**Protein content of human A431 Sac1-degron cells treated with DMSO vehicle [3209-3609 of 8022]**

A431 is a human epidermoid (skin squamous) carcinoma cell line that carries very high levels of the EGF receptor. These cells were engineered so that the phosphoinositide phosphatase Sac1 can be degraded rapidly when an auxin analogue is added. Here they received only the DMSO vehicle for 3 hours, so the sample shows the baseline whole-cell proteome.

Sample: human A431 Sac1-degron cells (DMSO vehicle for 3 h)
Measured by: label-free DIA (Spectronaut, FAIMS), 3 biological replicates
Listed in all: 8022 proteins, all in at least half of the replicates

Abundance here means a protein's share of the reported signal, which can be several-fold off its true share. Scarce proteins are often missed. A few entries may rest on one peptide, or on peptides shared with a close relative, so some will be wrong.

rank	symbol	name	amount (ppm)
3209	STAU2	Double-stranded RNA-binding protein Staufen homolog 2	30
3210	LSM1	U6 snRNA-associated Sm-like protein LSm1	30
3211	GCC1	GRIP and coiled-coil domain-containing protein 1	30
3212	LOXL2	Lysyl oxidase homolog 2	30
3213	PHRF1	PHD and RING finger domain-containing protein 1	30
3214	USP9X	Ubiquitin carboxyl-terminal hydrolase 9X	30
3215	DHX33	ATP-dependent RNA helicase DHX33	30
3216	LPP	Lipoma-preferred partner	30
3217	RRAS	Ras-related protein R-Ras	30
3218	NOL8	Nucleolar protein 8	30
3219	NUP42	Nucleoporin NUP42	30
3220	RLIG1	RNA ligase 1	30
3221	QSOX2	Sulfhydryl oxidase 2	30
3222	POGZ	Pogo transposable element with ZNF domain	30
3223	CDK7	Cyclin-dependent kinase 7	30
3224	PIK3AP1	Phosphoinositide 3-kinase adapter protein 1	30
3225	MRPS10	Small ribosomal subunit protein uS10m	30
3226	XPO7	Exportin-7	30
3227	SIL1	Nucleotide exchange factor SIL1	30
3228	UTY	Histone demethylase UTY	30
3229	POMK	Protein O-mannose kinase	30
3230	TTC4	Tetratricopeptide repeat protein 4	30
3231	ARHGAP5-AS1	Putative uncharacterized protein ARHGAP5-AS1	30
3232	YME1L1	ATP-dependent zinc metalloprotease YME1L1	30
3233	CYP1B1	Cytochrome P450 1B1	30
3234	PROM2	Prominin-2	30
3235	INIP	SOSS complex subunit C	30
3236	NAGA	Alpha-N-acetylgalactosaminidase	30
3237	EXOC3	Exocyst complex component 3	30
3238	ARHGEF37	Rho guanine nucleotide exchange factor 37	30
3239	COPS7A	COP9 signalosome complex subunit 7a	30
3240	AIFM2	Ferroptosis suppressor protein 1	30
3241	ISOC1	Isochorismatase domain-containing protein 1	30
3242	TTC9C	Tetratricopeptide repeat protein 9C	30
3243	MED23	Mediator of RNA polymerase II transcription subunit 23	30
3244	GTF2H3	General transcription factor IIH subunit 3	30
3245	KIF22	Kinesin-like protein KIF22	30
3246	ATP5MJ	ATP synthase F(0) complex subunit j, mitochondrial	30
3247	TMF1	TATA element modulatory factor	30
3248	ZNF197	Zinc finger protein 197	30
3249	PIN4	Peptidyl-prolyl cis-trans isomerase NIMA-interacting 4	30
3250	PCNP	PEST proteolytic signal-containing nuclear protein	30
3251	RANBP6	Ran-binding protein 6	30
3252	NOA1	Nitric oxide-associated protein 1	30
3253	POLR3D	DNA-directed RNA polymerase III subunit RPC4	30
3254	PBRM1	Protein polybromo-1	30
3255	ADAMTS6	A disintegrin and metalloproteinase with thrombospondin motifs 6	29
3256	ABCF3	ATP-binding cassette sub-family F member 3	29
3257	RHBDD2	Rhomboid domain-containing protein 2	29
3258	NDUFA7	NADH dehydrogenase [ubiquinone] 1 alpha subcomplex subunit 7	29
3259	ARFGAP2	ADP-ribosylation factor GTPase-activating protein 2	29
3260	NUFIP1	FMR1-interacting protein NUFIP1	29
3261	PDK3	[Pyruvate dehydrogenase (acetyl-transferring)] kinase isozyme 3, mitochondrial	29
3262	WASHC5	WASH complex subunit 5	29
3263	PCM1	Pericentriolar material 1 protein	29
3264	IDE	Insulin-degrading enzyme	29
3265	LRRFIP2	Leucine-rich repeat flightless-interacting protein 2	29
3266	SIPA1L1	Signal-induced proliferation-associated 1-like protein 1	29
3267	EFNB2	Ephrin-B2	29
3268	C9orf50	Uncharacterized protein C9orf50	29
3269	EPHB2	Ephrin type-B receptor 2	29
3270	GOSR1	Golgi SNAP receptor complex member 1	29
3271	MTA3	Metastasis-associated protein MTA3	29
3272	ZNF622	Cytoplasmic 60S subunit biogenesis factor ZNF622	29
3273	DCAF8	DDB1- and CUL4-associated factor 8	29
3274	ARRDC1	Arrestin domain-containing protein 1	29
3275	LZTS1	Leucine zipper putative tumor suppressor 1	29
3276	PYGO2	Pygopus homolog 2	29
3277	PNPO	Pyridoxine-5'-phosphate oxidase	29
3278	MRPL21	Large ribosomal subunit protein bL21m	29
3279	PDK1	[Pyruvate dehydrogenase (acetyl-transferring)] kinase isozyme 1, mitochondrial	29
3280	NSD2	Histone-lysine N-methyltransferase NSD2	29
3281	ZNF787	Zinc finger protein 787	29
3282	WDR26	WD repeat-containing protein 26	29
3283	CLDND1	Claudin domain-containing protein 1	29
3284	ABCC1	Multidrug resistance-associated protein 1	29
3285	GAL3ST3	Galactose-3-O-sulfotransferase 3	29
3286	YAF2	YY1-associated factor 2	29
3287	EIF2D	Eukaryotic translation initiation factor 2D	29
3288	GTPBP10	GTP-binding protein 10	29
3289	EHHADH	Peroxisomal bifunctional enzyme	29
3290	AIMP1	Aminoacyl tRNA synthase complex-interacting multifunctional protein 1	29
3291	TTC14	Tetratricopeptide repeat protein 14	29
3292	EXOC8	Exocyst complex component 8	29
3293	BCL2L13	Bcl-2-like protein 13	29
3294	FAM83B	Protein FAM83B	29
3295	WDR11	WD repeat-containing protein 11	29
3296	ARL8B	ADP-ribosylation factor-like protein 8B	29
3297	ANKHD1	Ankyrin repeat and KH domain-containing protein 1	29
3298	ALKBH5	RNA demethylase ALKBH5	29
3299	DSCC1	Sister chromatid cohesion protein DCC1	29
3300	METTL3	N(6)-adenosine-methyltransferase catalytic subunit METTL3	29
3301	CIAO1	Probable cytosolic iron-sulfur protein assembly protein CIAO1	29
3302	GOLT1B	Vesicle transport protein GOT1B	29
3303	YTHDF2	YTH domain-containing family protein 2	29
3304	BCAR1	Breast cancer anti-estrogen resistance protein 1	29
3305	CDK19	Cyclin-dependent kinase 19	29
3306	SMARCD3	SWI/SNF-related matrix-associated actin-dependent regulator of chromatin subfamily D member 3	29
3307	CST3	Cystatin-C	29
3308	MPHOSPH8	M-phase phosphoprotein 8	29
3309	MORN1	MORN repeat-containing protein 1	29
3310	SAP30	Histone deacetylase complex subunit SAP30	29
3311	DHODH	Dihydroorotate dehydrogenase (quinone), mitochondrial	29
3312	UTP20	Small subunit processome component 20 homolog	28
3313	CSRP2	Cysteine and glycine-rich protein 2	28
3314	RANBP10	Ran-binding protein 10	28
3315	TRIM56	E3 ubiquitin-protein ligase TRIM56	28
3316	TRAPPC2L	Trafficking protein particle complex subunit 2-like protein	28
3317	TMEM214	Transmembrane protein 214	28
3318	TMEM30A	Cell cycle control protein 50A	28
3319	SNX8	Sorting nexin-8	28
3320	NIBAN3	Protein Niban 3	28
3321	BRD1	Bromodomain-containing protein 1	28
3322	SLC25A32	Solute carrier family 25 member 32	28
3323	PPP6R3	Serine/threonine-protein phosphatase 6 regulatory subunit 3	28
3324	TBC1D2	TBC1 domain family member 2A	28
3325	GMEB1	Glucocorticoid modulatory element-binding protein 1	28
3326	DHRS7	Dehydrogenase/reductase SDR family member 7	28
3327	SLX9	Ribosome biogenesis protein SLX9 homolog	28
3328	NCOR1	Nuclear receptor corepressor 1	28
3329	CENPQ	Centromere protein Q	28
3330	H1-3	Histone H1.3	28
3331	GSDMD	Gasdermin-D	28
3332	CMC1	COX assembly mitochondrial protein homolog	28
3333	NIPBL	Nipped-B-like protein	28
3334	REXO2	Oligoribonuclease, mitochondrial	28
3335	ZMYM4	Zinc finger MYM-type protein 4	28
3336	PRCC	Proline-rich protein PRCC	28
3337	RXRA	Retinoic acid receptor RXR-alpha	28
3338	HIRA	Protein HIRA	28
3339	UPP1	Uridine phosphorylase 1	28
3340	MAEA	E3 ubiquitin-protein transferase MAEA	28
3341	TFAP2A	Transcription factor AP-2-alpha	28
3342	TRIM16	Tripartite motif-containing protein 16	28
3343	PCSK9	Proprotein convertase subtilisin/kexin type 9	28
3344	RANBP9	Ran-binding protein 9	28
3345	HELLS	Lymphoid-specific helicase	28
3346	ANAPC2	Anaphase-promoting complex subunit 2	28
3347	ADAM17	Disintegrin and metalloproteinase domain-containing protein 17	28
3348	PEX16	Peroxisomal membrane protein PEX16	28
3349	KIAA1549L	UPF0606 protein KIAA1549L	28
3350	SAMD1	Sterile alpha motif domain-containing protein 1	28
3351	CTDSPL2	CTD small phosphatase-like protein 2	28
3352	SMG6	Telomerase-binding protein EST1A	28
3353	DNAJB2	DnaJ homolog subfamily B member 2	28
3354	IRGQ	Immunity-related GTPase family Q protein	28
3355	SLC25A12	Electrogenic aspartate/glutamate antiporter SLC25A12, mitochondrial	28
3356	LAMTOR1	Ragulator complex protein LAMTOR1	28
3357	ERRFI1	ERBB receptor feedback inhibitor 1	28
3358	CKAP5	Cytoskeleton-associated protein 5	28
3359	TMUB1	Transmembrane and ubiquitin-like domain-containing protein 1	28
3360	NOP9	Nucleolar protein 9	28
3361	TAOK3	Serine/threonine-protein kinase TAO3	28
3362	SH3BP4	SH3 domain-binding protein 4	28
3363	RUFY1	RUN and FYVE domain-containing protein 1	28
3364	ATR	Serine/threonine-protein kinase ATR	28
3365	STX16	Syntaxin-16	28
3366	ALG5	Dolichyl-phosphate beta-glucosyltransferase	28
3367	GNL3L	Guanine nucleotide-binding protein-like 3-like protein	28
3368	IQSEC1	IQ motif and SEC7 domain-containing protein 1	28
3369	SAMHD1	Deoxynucleoside triphosphate triphosphohydrolase SAMHD1	28
3370	ZNHIT2	Zinc finger HIT domain-containing protein 2	28
3371	MFF	Mitochondrial fission factor	28
3372	MORF4L2	Mortality factor 4-like protein 2	28
3373	UTP11	Probable U3 small nucleolar RNA-associated protein 11	28
3374	STK3	Serine/threonine-protein kinase 3	28
3375	BRD8	Bromodomain-containing protein 8	28
3376	H2BC20P/H2BC19P	Putative histone H2B type 2-C	28
3377	GTPBP6	Putative GTP-binding protein 6	28
3378	TAF12	Transcription initiation factor TFIID subunit 12	28
3379	TXNRD2	Thioredoxin reductase 2, mitochondrial	28
3380	ORMDL2	ORM1-like protein 2	28
3381	TRERF1	Transcriptional-regulating factor 1	27
3382	HOMER1	Homer protein homolog 1	27
3383	PUM2	Pumilio homolog 2	27
3384	FLRT2	Leucine-rich repeat transmembrane protein FLRT2	27
3385	CCNB1	G2/mitotic-specific cyclin-B1	27
3386	APOO	MICOS complex subunit MIC26	27
3387	IBA57	Iron-sulfur cluster assembly factor IBA57, mitochondrial	27
3388	CCDC168	Leucine-rich repeat transmembrane protein CCDC168	27
3389	NANS	N-acetylneuraminate-9-phosphate synthase	27
3390	NCAPH2	Condensin-2 complex subunit H2	27
3391	BRD7	Bromodomain-containing protein 7	27
3392	RAB22A	Ras-related protein Rab-22A	27
3393	SH3GLB1	Endophilin-B1	27
3394	TYSND1	Peroxisomal leader peptide-processing protease	27
3395	UBA6	Ubiquitin-like modifier-activating enzyme 6	27
3396	MTERF3	Transcription termination factor 3, mitochondrial	27
3397	GBA3	Cytosolic beta-glucosidase	27
3398	SVIL	Supervillin	27
3399	SRPK2	SRSF protein kinase 2	27
3400	CHID1	Chitinase domain-containing protein 1	27
3401	DDX60	Probable ATP-dependent RNA helicase DDX60	27
3402	BPGM	Bisphosphoglycerate mutase	27
3403	VWA8	von Willebrand factor A domain-containing protein 8	27
3404	RABGAP1	Rab GTPase-activating protein 1	27
3405	CC2D1A	Coiled-coil and C2 domain-containing protein 1A	27
3406	TERF2IP	Telomeric repeat-binding factor 2-interacting protein 1	27
3407	SSNA1	Microtubule nucleation factor SSNA1	27
3408	ATG5	Autophagy protein 5	27
3409	PAPOLA	Poly(A) polymerase alpha	27
3410	AKAP6	A-kinase anchor protein 6	27
3411	ZDHHC5	Palmitoyltransferase ZDHHC5	27
3412	H3Y1/H3Y2	Histone H3.Y	27
3413	FSTL5	Follistatin-related protein 5	27
3414	AAK1	AP2-associated protein kinase 1	27
3415	NSMCE2	E3 SUMO-protein ligase NSE2	27
3416	EIF2B1	Translation initiation factor eIF2B subunit alpha	27
3417	PTPA	Serine/threonine-protein phosphatase 2A activator	27
3418	DIP2B	Disco-interacting protein 2 homolog B	27
3419	FLAD1	FAD synthase	27
3420	RRAGC	Ras-related GTP-binding protein C	27
3421	VPS41	Vacuolar protein sorting-associated protein 41 homolog	27
3422	FOXRED1	FAD-dependent oxidoreductase domain-containing protein 1	27
3423	DYNLL2	Dynein light chain 2, cytoplasmic	27
3424	MGAT1	Alpha-1,3-mannosyl-glycoprotein 2-beta-N-acetylglucosaminyltransferase	27
3425	PTGR3	Prostaglandin reductase 3	27
3426	ATP6V1H	V-type proton ATPase subunit H	27
3427	LRP1	Prolow-density lipoprotein receptor-related protein 1	27
3428	NT5DC1	5'-nucleotidase domain-containing protein 1	27
3429	RAB5IF	GEL complex subunit OPTI	27
3430	PALM2AKAP2	PALM2-AKAP2 fusion protein	27
3431	MTX3	Metaxin-3	27
3432	OPA3	Optic atrophy 3 protein	27
3433	POLA1	DNA polymerase alpha catalytic subunit	27
3434	CDC27	Cell division cycle protein 27 homolog	27
3435	SRFBP1	Serum response factor-binding protein 1	27
3436	FBXO41	F-box only protein 41	27
3437	ECE1	Endothelin-converting enzyme 1	27
3438	CARHSP1	Calcium-regulated heat-stable protein 1	27
3439	ZW10	Centromere/kinetochore protein zw10 homolog	27
3440	GPATCH1	G patch domain-containing protein 1	27
3441	POLR1D	DNA-directed RNA polymerases I and III subunit RPAC2	27
3442	ADD1	Alpha-adducin	27
3443	ASCC2	Activating signal cointegrator 1 complex subunit 2	27
3444	SOWAHC	Ankyrin repeat domain-containing protein SOWAHC	26
3445	WDR70	WD repeat-containing protein 70	26
3446	PIK3C2A	Phosphatidylinositol 4-phosphate 3-kinase C2 domain-containing subunit alpha	26
3447	UFSP2	Ufm1-specific protease 2	26
3448	NUDCD3	NudC domain-containing protein 3	26
3449	MANBA	Beta-mannosidase	26
3450	VMA22	Vacuolar ATPase assembly protein VMA22	26
3451	INTS11	Integrator complex subunit 11	26
3452	SLC12A2	Solute carrier family 12 member 2	26
3453	MRPS11	Small ribosomal subunit protein uS11m	26
3454	NAB2	NGFI-A-binding protein 2	26
3455	SUMF1	Formylglycine-generating enzyme	26
3456	PRKAG1	5'-AMP-activated protein kinase subunit gamma-1	26
3457	ZDHHC13	Palmitoyltransferase ZDHHC13	26
3458	CRYBG3	Very large A-kinase anchor protein	26
3459	ZBTB33	Transcriptional regulator Kaiso	26
3460	MCAT	Malonyl-CoA-acyl carrier protein transacylase, mitochondrial	26
3461	SCYL1	N-terminal kinase-like protein	26
3462	CUTA	Protein CutA	26
3463	PLAU	Urokinase-type plasminogen activator	26
3464	IER3IP1	Immediate early response 3-interacting protein 1	26
3465	DHPS	Deoxyhypusine synthase	26
3466	PPM1F	Protein phosphatase 1F	26
3467	AP3D1	AP-3 complex subunit delta-1	26
3468	PDCL3	Phosducin-like protein 3	26
3469	ADIRF	Adipogenesis regulatory factor	26
3470	INTS4	Integrator complex subunit 4	26
3471	PTPN11	Tyrosine-protein phosphatase non-receptor type 11	26
3472	CADPS2	Calcium-dependent secretion activator 2	26
3473	CCS	Copper chaperone for superoxide dismutase	26
3474	RNF146	E3 ubiquitin-protein ligase RNF146	26
3475	DAG1	Dystroglycan 1	26
3476	ARFGEF2	Brefeldin A-inhibited guanine nucleotide-exchange protein 2	26
3477	THNSL1	Threonine synthase-like 1	26
3478	PMF1	Polyamine-modulated factor 1	26
3479	KIFC1	Kinesin-like protein KIFC1	26
3480	PIK3R4	Phosphoinositide 3-kinase regulatory subunit 4	26
3481	ATP6V0C	V-type proton ATPase 16 kDa proteolipid subunit c	26
3482	POLR3A	DNA-directed RNA polymerase III subunit RPC1	26
3483	ZWINT	Outer kinetochore KNL1 complex subunit ZWINT	26
3484	MRPL46	Large ribosomal subunit protein mL46	26
3485	PGP	Glycerol-3-phosphate phosphatase	26
3486	SH3GLB2	Endophilin-B2	26
3487	ECSIT	Evolutionarily conserved signaling intermediate in Toll pathway, mitochondrial	26
3488	AHNAK	Neuroblast differentiation-associated protein AHNAK	26
3489	HEBP1	Heme-binding protein 1	26
3490	AACS	Acetoacetyl-CoA synthetase	26
3491	ITGB5	Integrin beta-5	26
3492	HSDL1	Inactive hydroxysteroid dehydrogenase-like protein 1	26
3493	ATP5MK	ATP synthase F(0) complex subunit k, mitochondrial	26
3494	NMI	N-myc-interactor	26
3495	MRPL10	Large ribosomal subunit protein uL10m	26
3496	TBC1D23	TBC1 domain family member 23	26
3497	ATOX1	Copper transport protein ATOX1	26
3498	PMS2	Mismatch repair endonuclease PMS2	26
3499	EXOC2	Exocyst complex component 2	26
3500	EFR3A	Protein EFR3 homolog A	26
3501	RAB32	Ras-related protein Rab-32	26
3502	MYC	Myc proto-oncogene protein	26
3503	TOR4A	Torsin-4A	26
3504	COG8	Conserved oligomeric Golgi complex subunit 8	26
3505	DCTN4	Dynactin subunit 4	26
3506	PRMT3	Protein arginine N-methyltransferase 3	26
3507	SFXN3	Sideroflexin-3	25
3508	MED8	Mediator of RNA polymerase II transcription subunit 8	25
3509	RXRB	Retinoic acid receptor RXR-beta	25
3510	RTL9	Retrotransposon Gag-like protein 9	25
3511	PPP1R21	Protein phosphatase 1 regulatory subunit 21	25
3512	RABL2B	Rab-like protein 2B	25
3513	TIMM29	Mitochondrial import inner membrane translocase subunit Tim29	25
3514	DAB2IP	Disabled homolog 2-interacting protein	25
3515	HSP90AB4P	Putative heat shock protein HSP 90-beta 4	25
3516	JADE2	E3 ubiquitin-protein ligase Jade-2	25
3517	FUT8	Alpha-(1,6)-fucosyltransferase	25
3518	MGAM2	Probable maltase-glucoamylase 2	25
3519	RAB34	Ras-related protein Rab-34	25
3520	CHTF8	Chromosome transmission fidelity protein 8 homolog	25
3521	NAA20	N-alpha-acetyltransferase 20	25
3522	POLR2F	DNA-directed RNA polymerases I, II, and III subunit RPABC2	25
3523	FAM133B	Protein FAM133B	25
3524	DHRS3	Short-chain dehydrogenase/reductase 3	25
3525	CARD19	Caspase recruitment domain-containing protein 19	25
3526	NUBP1	Cytosolic Fe-S cluster assembly factor NUBP1	25
3527	MRPL34	Large ribosomal subunit protein bL34m	25
3528	LACTB	Serine beta-lactamase-like protein LACTB, mitochondrial	25
3529	HSPA13	Heat shock 70 kDa protein 13	25
3530	C5orf24	UPF0461 protein C5orf24	25
3531	KRAS	GTPase KRas	25
3532	TXN2	Thioredoxin, mitochondrial	25
3533	INTS8	Integrator complex subunit 8	25
3534	CHMP6	Charged multivesicular body protein 6	25
3535	C6orf120	UPF0669 protein C6orf120	25
3536	PPT2	Lysosomal thioesterase PPT2	25
3537	ABHD14B	Putative protein-lysine deacylase ABHD14B	25
3538	CUX1	Homeobox protein cut-like 1	25
3539	VPS18	Vacuolar protein sorting-associated protein 18 homolog	25
3540	GRHL2	Grainyhead-like protein 2 homolog	25
3541	TACC1	Transforming acidic coiled-coil-containing protein 1	25
3542	MRPL23	Large ribosomal subunit protein uL23m	25
3543	MRPL48	Large ribosomal subunit protein mL48	25
3544	PTPRS	Receptor-type tyrosine-protein phosphatase S	25
3545	EXOSC3	Exosome complex component RRP40	25
3546	ARPC5L	Actin-related protein 2/3 complex subunit 5-like protein	25
3547	ORC5	Origin recognition complex subunit 5	25
3548	CEBPD	CCAAT/enhancer-binding protein delta	25
3549	RTCA	RNA 3'-terminal phosphate cyclase	25
3550	PHIP	PH-interacting protein	25
3551	ZCCHC17	Zinc finger CCHC domain-containing protein 17	25
3552	POLR1F	DNA-directed RNA polymerase I subunit RPA43	25
3553	RUNX1	Runt-related transcription factor 1	25
3554	NUDT9	ADP-ribose pyrophosphatase, mitochondrial	25
3555	DYNLRB1	Dynein light chain roadblock-type 1	25
3556	UNC80	Protein unc-80 homolog	25
3557	TMEM40	Transmembrane protein 40	25
3558	RPS6KA4	Ribosomal protein S6 kinase alpha-4	25
3559	ATP11B	Phospholipid-transporting ATPase IF	25
3560	STOX1	Storkhead-box protein 1	25
3561	GOLIM4	Golgi integral membrane protein 4	25
3562	FRG1	Protein FRG1	25
3563	SLK	STE20-like serine/threonine-protein kinase	25
3564	SLC19A1	Reduced folate transporter	25
3565	CACTIN	Splicing factor Cactin	25
3566	PXMP2	Peroxisomal membrane protein 2	25
3567	PPP2R5C	Serine/threonine-protein phosphatase 2A 56 kDa regulatory subunit gamma isoform	25
3568	TPD52	Tumor protein D52	25
3569	STRN3	Striatin-3	25
3570	C1orf226	Uncharacterized protein C1orf226	25
3571	PTGS1	Prostaglandin G/H synthase 1	25
3572	TRUB2	Pseudouridylate synthase TRUB2, mitochondrial	25
3573	AP1G2	AP-1 complex subunit gamma-like 2	25
3574	RPUSD2	Pseudouridylate synthase RPUSD2	25
3575	TEAD1	Transcriptional enhancer factor TEF-1	25
3576	WARS2	Tryptophan--tRNA ligase, mitochondrial	25
3577	C1D	Nuclear nucleic acid-binding protein C1D	25
3578	LMF2	Lipase maturation factor 2	25
3579	TLE1	Transducin-like enhancer protein 1	25
3580	OS9	Protein OS-9	25
3581	CANT1	Soluble calcium-activated nucleotidase 1	25
3582	CLN5	Bis(monoacylglycero)phosphate synthase CLN5	24
3583	SEMA4B	Semaphorin-4B	24
3584	PRAF2	PRA1 family protein 2	24
3585	CHST14	Carbohydrate sulfotransferase 14	24
3586	RNASEH2A	Ribonuclease H2 subunit A	24
3587	DFFA	DNA fragmentation factor subunit alpha	24
3588	KALRN	Kalirin	24
3589	FMO4	Dimethylaniline monooxygenase [N-oxide-forming] 4	24
3590	RUSF1	RUS family member 1	24
3591	TNPO3	Transportin-3	24
3592	CIAO2A	Cytosolic iron-sulfur assembly component 2A	24
3593	RARS2	Probable arginine--tRNA ligase, mitochondrial	24
3594	POGLUT2	Protein O-glucosyltransferase 2	24
3595	ZNF280C	Zinc finger protein 280C	24
3596	CCNH	Cyclin-H	24
3597	SURF4	Surfeit locus protein 4	24
3598	SEMA6D	Semaphorin-6D	24
3599	ATP6V0A2	V-type proton ATPase 116 kDa subunit a 2	24
3600	PRSS21	Testisin	24
3601	NAF1	H/ACA ribonucleoprotein complex non-core subunit NAF1	24
3602	SZT2	KICSTOR complex protein SZT2	24
3603	IGSF3	Immunoglobulin superfamily member 3	24
3604	CCDC88C	Protein Daple	24
3605	PPIC	Peptidyl-prolyl cis-trans isomerase C	24
3606	RNF126	E3 ubiquitin-protein ligase RNF126	24
3607	OGFR	Opioid growth factor receptor	24
3608	FXN	Frataxin, mitochondrial	24
3609	DNAJB4	DnaJ homolog subfamily B member 4	24